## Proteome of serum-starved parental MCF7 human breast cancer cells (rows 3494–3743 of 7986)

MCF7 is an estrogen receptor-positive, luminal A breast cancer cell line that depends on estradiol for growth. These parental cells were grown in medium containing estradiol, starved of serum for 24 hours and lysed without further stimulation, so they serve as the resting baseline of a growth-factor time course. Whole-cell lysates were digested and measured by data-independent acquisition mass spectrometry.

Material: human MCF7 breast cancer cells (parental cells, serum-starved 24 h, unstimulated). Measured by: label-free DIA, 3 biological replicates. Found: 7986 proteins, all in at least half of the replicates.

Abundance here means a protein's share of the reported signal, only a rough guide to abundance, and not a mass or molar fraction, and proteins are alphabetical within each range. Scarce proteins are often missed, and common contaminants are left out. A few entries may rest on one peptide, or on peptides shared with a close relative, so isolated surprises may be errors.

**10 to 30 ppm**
gene name	accession	protein name
ABR	Q12979	Active breakpoint cluster region-related protein
ACOX3	O15254	Peroxisomal acyl-coenzyme A oxidase 3
ACSS2	Q9NR19	Acetyl-coenzyme A synthetase, cytoplasmic
ACTA1	P68133	Actin, alpha skeletal muscle
ACYP2	P14621	Acylphosphatase-2
AGFG1	P52594	Arf-GAP domain and FG repeat-containing protein 1
AGMAT	Q9BSE5	Guanidino acid hydrolase, mitochondrial
AGPAT5	Q9NUQ2	1-acyl-sn-glycerol-3-phosphate acyltransferase epsilon
ALKBH4	Q9NXW9	Alpha-ketoglutarate-dependent dioxygenase alkB homolog 4
ANAPC1	Q9H1A4	Anaphase-promoting complex subunit 1
ANKZF1	Q9H8Y5	tRNA endonuclease ANKZF1
APOOL	Q6UXV4	MICOS complex subunit MIC27
APPBP2	Q92624	Amyloid protein-binding protein 2
APPL1	Q9UKG1	DCC-interacting protein 13-alpha
ARF3	P61204	ADP-ribosylation factor 3
ARHGAP35	Q9NRY4	Rho GTPase-activating protein 35
ARHGEF16	Q5VV41	Rho guanine nucleotide exchange factor 16
ARHGEF2	Q92974	Rho guanine nucleotide exchange factor 2
ARIH1	Q9Y4X5	E3 ubiquitin-protein ligase ARIH1
ARRB2	P32121	Beta-arrestin-2
ASB6	Q9NWX5	Ankyrin repeat and SOCS box protein 6
ATAD2	Q6PL18	ATPase family AAA domain-containing protein 2
ATAD5	Q96QE3	ATPase family AAA domain-containing protein 5
ATP2C1	P98194	Calcium-transporting ATPase type 2C member 1
ATPAF1	Q5TC12	ATP synthase mitochondrial F1 complex assembly factor 1
B3GAT3	O94766	Galactosylgalactosylxylosylprotein 3-beta-glucuronosyltransferase 3
BABAM1	Q9NWV8	BRISC and BRCA1-A complex member 1
BAG1	Q99933	BAG family molecular chaperone regulator 1
BAG5	Q9UL15	BAG family molecular chaperone regulator 5
BCAS3	Q9H6U6	BCAS3 microtubule associated cell migration factor
BCL10	O95999	B-cell lymphoma/leukemia 10
BCL7C	Q8WUZ0	B-cell CLL/lymphoma 7 protein family member C
BOD1	Q96IK1	Biorientation of chromosomes in cell division protein 1
BOP1	Q14137	Ribosome biogenesis protein BOP1
BRD2	P25440	Bromodomain-containing protein 2
BRK1	Q8WUW1	Protein BRICK1
C5orf24	Q7Z6I8	UPF0461 protein C5orf24
CAMLG	P49069	Guided entry of tail-anchored proteins factor CAMLG
CAPG	P40121	Macrophage-capping protein
CBL	P22681	E3 ubiquitin-protein ligase CBL
CBX8	Q9HC52	Chromobox protein homolog 8
CCDC137	Q6PK04	Coiled-coil domain-containing protein 137
CCDC25	Q86WR0	Coiled-coil domain-containing protein 25
CCDC93	Q567U6	Coiled-coil domain-containing protein 93
CD320	Q9NPF0	CD320 antigen
CD44	P16070	CD44 antigen
CDKAL1	Q5VV42	Threonylcarbamoyladenosine tRNA methylthiotransferase
CENPM	Q9NSP4	Centromere protein M
CIP2A	Q8TCG1	Protein CIP2A
CKS2	P33552	Cyclin-dependent kinases regulatory subunit 2
CLASP2	O75122	CLIP-associating protein 2
CNNM4	Q6P4Q7	Metal transporter CNNM4
COA3	Q9Y2R0	Cytochrome c oxidase assembly factor 3 homolog, mitochondrial
COMMD3	Q9UBI1	COMM domain-containing protein 3
COMMD5	Q9GZQ3	COMM domain-containing protein 5
COQ7	Q99807	NADPH-dependent 3-demethoxyubiquinone 3-hydroxylase, mitochondrial
COQ9	O75208	Ubiquinone biosynthesis protein COQ9, mitochondrial
COX6A1	P12074	Cytochrome c oxidase subunit 6A1, mitochondrial
CRELD2	Q6UXH1	Protein disulfide isomerase CRELD2
CWC27	Q6UX04	Spliceosome-associated protein CWC27 homolog
CXorf38	Q8TB03	Uncharacterized protein CXorf38
CXXC5	Q7LFL8	CXXC-type zinc finger protein 5
CYB5R4	Q7L1T6	Cytochrome b5 reductase 4
DCAF8	Q5TAQ9	DDB1- and CUL4-associated factor 8
DCTN5	Q9BTE1	Dynactin subunit 5
DERA	Q9Y315	Deoxyribose-phosphate aldolase
DERPC	P0CG12	Decreased expression in renal and prostate cancer protein
DHRS13	Q6UX07	Dehydrogenase/reductase SDR family member 13
DHX57	Q6P158	Putative ATP-dependent RNA helicase DHX57
DMAC2L	Q99766	ATP synthase subunit s, mitochondrial
DNAJC1	Q96KC8	DnaJ homolog subfamily C member 1
DNAJC10	Q8IXB1	DnaJ homolog subfamily C member 10
DNLZ	Q5SXM8	DNL-type zinc finger protein
DNTTIP1	Q9H147	Deoxynucleotidyltransferase terminal-interacting protein 1
EAPP	Q56P03	E2F-associated phosphoprotein
EHMT2	Q96KQ7	Histone-lysine N-methyltransferase EHMT2
EI24	O14681	Etoposide-induced protein 2.4 homolog
ENAH	Q8N8S7	Protein enabled homolog
ENOSF1	Q7L5Y1	Mitochondrial enolase superfamily member 1
EPM2AIP1	Q7L775	EPM2A-interacting protein 1
FAM114A2	Q9NRY5	Protein FAM114A2
FAM20B	O75063	Glycosaminoglycan xylosylkinase
FAM3C	Q92520	Protein FAM3C
FDX1	P10109	Adrenodoxin, mitochondrial
FLOT1	O75955	Flotillin-1
FOXP1	Q9H334	Forkhead box protein P1
FREM2	Q5SZK8	FRAS1-related extracellular matrix protein 2
FUCA2	Q9BTY2	Plasma alpha-L-fucosidase
GALNT2	Q10471	Polypeptide N-acetylgalactosaminyltransferase 2
GEMIN7	Q9H840	Gem-associated protein 7
GET1	O00258	Guided entry of tail-anchored proteins factor 1
GFM2	Q969S9	Ribosome-releasing factor 2, mitochondrial
GIT1	Q9Y2X7	ARF GTPase-activating protein GIT1
GLA	P06280	Alpha-galactosidase A
GM2A	P17900	Ganglioside GM2 activator
GNA11	P29992	Guanine nucleotide-binding protein subunit alpha-11
GPATCH4	Q5T3I0	G patch domain-containing protein 4
GSTM4	Q03013	Glutathione S-transferase Mu 4
HDGFL3	Q9Y3E1	Hepatoma-derived growth factor-related protein 3
HELLS	Q9NRZ9	Lymphoid-specific helicase
HERC4	Q5GLZ8	Probable E3 ubiquitin-protein ligase HERC4
HIBADH	P31937	3-hydroxyisobutyrate dehydrogenase, mitochondrial
HIGD2A	Q9BW72	HIG1 domain family member 2A, mitochondrial
HK2	P52789	Hexokinase-2
HMGCL	P35914	Hydroxymethylglutaryl-CoA lyase, mitochondrial
HPS6	Q86YV9	BLOC-2 complex member HPS6
IBA57	Q5T440	Iron-sulfur cluster assembly factor IBA57, mitochondrial
INTS8	Q75QN2	Integrator complex subunit 8
JAGN1	Q8N5M9	Protein jagunal homolog 1
LDHD	Q86WU2	Probable D-lactate dehydrogenase, mitochondrial
LIN7A	O14910	Protein lin-7 homolog A
LRRC20	Q8TCA0	Leucine-rich repeat-containing protein 20
LYRM4	Q9HD34	LYR motif-containing protein 4
MAD1L1	Q9Y6D9	Mitotic spindle assembly checkpoint protein MAD1
MAN1A2	O60476	Mannosyl-oligosaccharide 1,2-alpha-mannosidase IB
MAP3K20	Q9NYL2	Mitogen-activated protein kinase kinase kinase 20
MAP7D1	Q3KQU3	MAP7 domain-containing protein 1
MAPK13	O15264	Mitogen-activated protein kinase 13
MAPKAPK2	P49137	MAP kinase-activated protein kinase 2
MCAT	Q8IVS2	Malonyl-CoA-acyl carrier protein transacylase, mitochondrial
MCM3AP	O60318	Germinal-center associated nuclear protein
MEAF6	Q9HAF1	Chromatin modification-related protein MEAF6
MED14	O60244	Mediator of RNA polymerase II transcription subunit 14
MED17	Q9NVC6	Mediator of RNA polymerase II transcription subunit 17
METTL16	Q86W50	RNA N(6)-adenosine-methyltransferase METTL16
MFSD10	Q14728	Major facilitator superfamily domain-containing protein 10
MIA3	Q5JRA6	Transport and Golgi organization protein 1 homolog
MLF2	Q15773	Myeloid leukemia factor 2
MLKL	Q8NB16	Mixed lineage kinase domain-like protein
MLYCD	O95822	Malonyl-CoA decarboxylase, mitochondrial
MORF4L1	Q9UBU8	Mortality factor 4-like protein 1
MPHOSPH6	Q99547	M-phase phosphoprotein 6
MRPL42	Q9Y6G3	Large ribosomal subunit protein mL42
MRPL52	Q86TS9	Large ribosomal subunit protein mL52
MRPS24	Q96EL2	Small ribosomal subunit protein uS3m
MT-ND4	P03905	NADH-ubiquinone oxidoreductase chain 4
MTFP1	Q9UDX5	Mitochondrial fission process protein 1
MYO1B	O43795	Unconventional myosin-Ib
MYO5C	Q9NQX4	Unconventional myosin-Vc
NAA30	Q147X3	N-alpha-acetyltransferase 30
NAA35	Q5VZE5	N-alpha-acetyltransferase 35, NatC auxiliary subunit
NDUFAF3	Q9BU61	NADH dehydrogenase [ubiquinone] 1 alpha subcomplex assembly factor 3
NECAP2	Q9NVZ3	Adaptin ear-binding coat-associated protein 2
NEU1	Q99519	Sialidase-1
NLE1	Q9NVX2	Notchless protein homolog 1
NOA1	Q8NC60	Nitric oxide-associated protein 1
NPTN	Q9Y639	Neuroplastin
NR2C2AP	Q86WQ0	Nuclear receptor 2C2-associated protein
NSL1	Q96IY1	Kinetochore-associated protein NSL1 homolog
NSUN5	Q96P11	28S rRNA (cytosine-C(5))-methyltransferase
NT5DC2	Q9H857	5'-nucleotidase domain-containing protein 2
NUDT19	A8MXV4	Acyl-coenzyme A diphosphatase NUDT19
NUP58	Q9BVL2	Nucleoporin p58/p45
OARD1	Q9Y530	ADP-ribose glycohydrolase OARD1
ORC4	O43929	Origin recognition complex subunit 4
OSBPL11	Q9BXB4	Oxysterol-binding protein-related protein 11
OXR1	Q8N573	Oxidation resistance protein 1
PCF11	O94913	Pre-mRNA cleavage complex 2 protein Pcf11
PDSS2	Q86YH6	All trans-polyprenyl-diphosphate synthase PDSS2
PIEZO1	Q92508	Piezo-type mechanosensitive ion channel component 1
PIK3R4	Q99570	Phosphoinositide 3-kinase regulatory subunit 4
PITPNC1	Q9UKF7	Cytoplasmic phosphatidylinositol transfer protein 1
PKIB	Q9C010	cAMP-dependent protein kinase inhibitor beta
PKP2	Q99959	Plakophilin-2
PLGRKT	Q9HBL7	Plasminogen receptor (KT)
PODXL	O00592	Podocalyxin
POLR1B	Q9H9Y6	DNA-directed RNA polymerase I subunit RPA2
POMP	Q9Y244	Proteasome maturation protein
PPOX	P50336	Protoporphyrinogen oxidase
PRIM1	P49642	DNA primase small subunit
PRKAR1B	P31321	cAMP-dependent protein kinase type I-beta regulatory subunit
PSMG3	Q9BT73	Proteasome assembly chaperone 3
PTDSS1	P48651	Phosphatidylserine synthase 1
PTGFRN	Q9P2B2	Prostaglandin F2 receptor negative regulator
PTK7	Q13308	Inactive tyrosine-protein kinase 7
PTP4A1	Q93096	Protein tyrosine phosphatase type IVA 1
PTPN2	P17706	Tyrosine-protein phosphatase non-receptor type 2
PUDP	Q08623	Pseudouridine-5'-phosphatase
QPCTL	Q9NXS2	Glutaminyl-peptide cyclotransferase-like protein
RAB23	Q9ULC3	Ras-related protein Rab-23
RAB35	Q15286	Ras-related protein Rab-35
RBM19	Q9Y4C8	Probable RNA-binding protein 19
RFC1	P35251	Replication factor C subunit 1
RFT1	Q96AA3	Man(5)GlcNAc(2)-PP-dolichol translocation protein RFT1
RHOT1	Q8IXI2	Mitochondrial Rho GTPase 1
RIPK1	Q13546	Receptor-interacting serine/threonine-protein kinase 1
RNF126	Q9BV68	E3 ubiquitin-protein ligase RNF126
RPL36AL	Q969Q0	Ribosomal protein eL42-like
RPP14	O95059	Ribonuclease P protein subunit p14
RPP40	O75818	Ribonuclease P protein subunit p40
RPS19BP1	Q86WX3	Active regulator of SIRT1
RSBN1	Q5VWQ0	Lysine-specific demethylase 9
SAMD1	Q6SPF0	Sterile alpha motif domain-containing protein 1
SEZ6L2	Q6UXD5	Seizure 6-like protein 2
SFSWAP	Q12872	Splicing factor, suppressor of white-apricot homolog
SFXN2	Q96NB2	Sideroflexin-2
SH3KBP1	Q96B97	SH3 domain-containing kinase-binding protein 1
SHC1	P29353	SHC-transforming protein 1
SKIC3	Q6PGP7	Superkiller complex protein 3
SLC39A11	Q8N1S5	Zinc transporter ZIP11
SP1	P08047	Transcription factor Sp1
SRBD1	Q8N5C6	S1 RNA-binding domain-containing protein 1
SRPK2	P78362	SRSF protein kinase 2
STX5	Q13190	Syntaxin-5
STXBP1	P61764	Syntaxin-binding protein 1
SUMO2	P61956	Small ubiquitin-related modifier 2
SUN2	Q9UH99	SUN domain-containing protein 2
SURF2	Q15527	Surfeit locus protein 2
SURF6	O75683	Surfeit locus protein 6
TAF4	O00268	Transcription initiation factor TFIID subunit 4
TAOK3	Q9H2K8	Serine/threonine-protein kinase TAO3
TAP1	Q03518	Antigen peptide transporter 1
TBC1D24	Q9ULP9	TBC1 domain family member 24
TDG	Q13569	G/T mismatch-specific thymine DNA glycosylase
THTPA	Q9BU02	Thiamine-triphosphatase
TIMM21	Q9BVV7	Mitochondrial import inner membrane translocase subunit Tim21
TIMM8A	O60220	Mitochondrial import inner membrane translocase subunit Tim8 A
TLE1	Q04724	Transducin-like enhancer protein 1
TMEM109	Q9BVC6	Voltage-gated monoatomic cation channel TMEM109
TMT1B	Q6UX53	Thiol S-methyltransferase TMT1B
TPMT	P51580	Thiopurine S-methyltransferase
TRIM56	Q9BRZ2	E3 ubiquitin-protein ligase TRIM56
TRIM65	Q6PJ69	E3 ubiquitin-protein ligase TRIM65
TRIP11	Q15643	Thyroid receptor-interacting protein 11
TTC19	Q6DKK2	Tetratricopeptide repeat protein 19, mitochondrial
TTC27	Q6P3X3	Tetratricopeptide repeat protein 27
TUBB2A	Q13885	Tubulin beta-2A chain
TUSC2	O75896	Tumor suppressor candidate 2
UBE4B	O95155	Ubiquitin conjugation factor E4 B
UBQLN2	Q9UHD9	Ubiquilin-2
UFSP2	Q9NUQ7	Ufm1-specific protease 2
UNC119	Q13432	Protein unc-119 homolog A
UQCC3	Q6UW78	Ubiquinol-cytochrome-c reductase complex assembly factor 3
URI1	O94763	Unconventional prefoldin RPB5 interactor 1
USP8	P40818	Ubiquitin carboxyl-terminal hydrolase 8
UTP11	Q9Y3A2	Probable U3 small nucleolar RNA-associated protein 11
VAC14	Q08AM6	Protein VAC14 homolog
VAMP7	P51809	Vesicle-associated membrane protein 7
VANGL1	Q8TAA9	Vang-like protein 1
WDR11	Q9BZH6	WD repeat-containing protein 11
WDR6	Q9NNW5	tRNA (34-2'-O)-methyltransferase regulator WDR6
XPNPEP3	Q9NQH7	Xaa-Pro aminopeptidase 3
YEATS4	O95619	YEATS domain-containing protein 4
YIPF6	Q96EC8	Protein YIPF6
YTHDC2	Q9H6S0	3'-5' RNA helicase YTHDC2
ZDHHC20	Q5W0Z9	Palmitoyltransferase ZDHHC20
ZFP91	Q96JP5	E3 ubiquitin-protein ligase ZFP91
ZNF330	Q9Y3S2	Zinc finger protein 330
ZNF346	Q9UL40	Zinc finger protein 346
ZRANB2	O95218	Zinc finger Ran-binding domain-containing protein 2